## Actg1 Actin, cytoplasmic 2, Rattus norvegicus

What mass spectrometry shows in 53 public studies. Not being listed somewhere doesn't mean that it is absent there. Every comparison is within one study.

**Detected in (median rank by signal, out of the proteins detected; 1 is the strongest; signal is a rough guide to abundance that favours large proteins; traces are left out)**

INS-1 cells [rank 1 of 5000 (1 study)]
atrial cardiomyocytes [rank 1 of 4400 (1 study)]
NR8383 cells [rank 1 of 3600 (2 studies)]
cardiac fibroblasts [rank 1 of 2800 (1 study)]
astrocytes [rank 1 of 2200 (2 studies)]
neocortex [rank 2 of 3300 (1 study)]
ovary [rank 2 of 2400 (1 study)]
cortical neurons [rank 3 of 4700 (1 study)]
medial amygdala [rank 3 of 4500 (1 study)]
frontal cortex [rank 5 of 6700 (1 study)]
hippocampus [rank 4 of 3100 (5 studies, 1 to 8)]
brain [rank 4 of 2700 (3 studies, 2 to 460)]
C6 cells [rank 3 of 770 (1 study)]
ependymal cells [rank 4 of 1100 (1 study)]
periodontal ligament [rank 2 of 190 (1 study)]
R28 cells [rank 15 of 4200 (1 study)]
cultured neuronal cells [rank 20 of 6300 (1 study)]
spinal dorsal horn [rank 11 of 1700 (1 study)]
bronchoalveolar lavage fluid [rank 6 of 470 (1 study)]
retina [rank 7 of 350 (1 study)]
liver [rank 28 of 2900 (8 studies, middle half 12 to 180)]
spinal cord [rank 84 of 5500 (2 studies, 77 to 90)]
lung [rank 170 of 5100 (1 study)]
kidney [rank 220 of 5100 (3 studies, 6 to 540)]
cerebral cortex [rank 340 of 3900 (1 study)]
testis [rank 530 of 4400 (2 studies, 260 to 790)]
heart ventricle [rank 410 of 2100 (1 study)]
cochlea [rank 470 of 2000 (1 study)]
cardiomyocytes [rank 650 of 3500 (2 studies, 2 to 1300)]
skeletal muscle [rank 680 of 3400 (1 study)]
NR8383 macrophages [rank 460 of 1300 (1 study)]
PC12 cells [rank 910 of 2900 (2 studies, 3 to 1800)]
Sertoli cells [rank 2200 of 4400 (1 study)]
spermatids [rank 2300 of 4200 (1 study)]
bone marrow mesenchymal stromal cells [rank 3500 of 7300 (1 study)]

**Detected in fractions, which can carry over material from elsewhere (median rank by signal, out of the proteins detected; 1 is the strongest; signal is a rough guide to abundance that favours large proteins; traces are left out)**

PC12 cells, culture medium [rank 1 of 1600 (2 studies)]
cardiomyocytes, membranes and myofilaments [rank 1 of 1500 (1 study)]
NR8383 cells, culture medium [rank 1 of 780 (1 study)]
NR8383 macrophages, culture medium [rank 1 of 540 (1 study)]
frontal cortex, synaptosomes [rank 8 of 6700 (1 study)]
cultured neuronal cells, culture medium [rank 6 of 2900 (1 study)]
spleen, extracellular matrix extract [rank 3 of 480 (1 study)]
C6 cells, culture medium [rank 5 of 630 (1 study)]
neonatal ventricular myocytes, culture medium [rank 8 of 620 (1 study)]
NCI-H358 cells in decellularized lung scaffold, extracellular matrix extract (Homo sapiens with Rattus norvegicus) [rank 99 of 3000 (1 study)]
brain, synaptic vesicles [rank 91 of 2300 (2 studies, 72 to 110)]
outer renal cortex, depleted of abundant proteins [rank 360 of 1500 (1 study)]

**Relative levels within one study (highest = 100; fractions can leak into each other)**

kidney 100, lung 89, testis 53, skeletal muscle 23
brain 100, kidney 82, testis 53, liver 41

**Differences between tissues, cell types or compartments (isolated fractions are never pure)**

Rattus norvegicus brain; synaptic vesicle fraction vs synaptosome fraction: 12-fold lower (n=3)
Rattus norvegicus; brain vs liver: 2.4-fold higher (n=3)
Rattus norvegicus; C6 glioma cells vs astrocytes: 1.9-fold lower (n=11)
Rattus norvegicus; cardiac fibroblasts vs cardiomyocytes: 1.7-fold higher (n=3)
Rattus norvegicus; kidney vs liver: 1.9-fold higher (n=3)
Rattus norvegicus; leg muscle vs kidney: 4-fold lower (n=4)
Rattus norvegicus; testis vs kidney: 1.8-fold lower (n=4)